## Small molecules in dissolved organic matter from California Current seawater

Seawater was collected at several stations and depths in the California Current Ecosystem off the US West Coast during a 2020 student research cruise. The dissolved organic matter was concentrated by solid-phase extraction on PPL, a styrene-divinylbenzene polymer that retains many moderately polar organic compounds, and analysed by liquid chromatography with tandem mass spectrometry. Compounds were identified by matching fragment spectra against reference libraries, so only a small fraction of the dissolved organic pool is named.

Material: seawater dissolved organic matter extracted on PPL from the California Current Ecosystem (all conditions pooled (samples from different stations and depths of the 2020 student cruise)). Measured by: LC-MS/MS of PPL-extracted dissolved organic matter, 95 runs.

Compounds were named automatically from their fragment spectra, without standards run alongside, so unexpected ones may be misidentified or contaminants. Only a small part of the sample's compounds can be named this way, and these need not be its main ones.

metabolite	runs seen in
Loliolide	72/95
Dihydroactinidiolide	67/95
Coelenteramide	38/95
Methyl N-acetyl-beta-D-glucosaminide	21/95
Glycerophosphocholine	16/95
Guanine	9/95
Domoic acid	7/95
Lumichrome	5/95

The most frequently identified compounds, loliolide and dihydroactinidiolide, are breakdown products of carotenoids such as fucoxanthin and are typical of phytoplankton-derived organic matter. Domoic acid, the neurotoxin made by diatoms of the genus Pseudo-nitzschia that bloom in this upwelling system, was matched in several runs. Coelenteramide, the oxidized product of the coelenterazine bioluminescence reaction used by many marine animals, and lumichrome, a photodegradation product of riboflavin, also point to biological and photochemical sources in surface waters.